Chaetomium thermophilum CTHT_0032480 – Septin-like protein [G0S572]

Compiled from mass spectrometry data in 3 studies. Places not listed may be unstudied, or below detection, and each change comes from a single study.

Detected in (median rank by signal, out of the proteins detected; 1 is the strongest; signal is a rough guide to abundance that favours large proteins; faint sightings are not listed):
mycelium: rank 160 of 3700 (1 study)
cultured cells: rank 210 of 5000 (1 study)

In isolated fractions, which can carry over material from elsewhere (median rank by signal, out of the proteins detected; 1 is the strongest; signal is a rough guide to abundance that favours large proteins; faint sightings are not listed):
cultured cells, high-molecular-weight SEC fractions: rank 74 of 3000 (1 study)